== Salmo salar HINT1 – Histidine triad nucleotide-binding protein 1 ==

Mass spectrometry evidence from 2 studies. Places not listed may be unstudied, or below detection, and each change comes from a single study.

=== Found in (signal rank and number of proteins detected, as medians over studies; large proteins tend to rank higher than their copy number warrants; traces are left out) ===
• skin mucus — rank 410 of 860 (1 study)
• cerebellum — rank 1600 of 9300 (1 study)
• optic tectum — rank 1700 of 9400 (1 study)
• telencephalon — rank 1800 of 9700 (1 study)
• medulla oblongata — rank 2100 of 9100 (1 study)
• pituitary gland — rank 2400 of 9400 (1 study)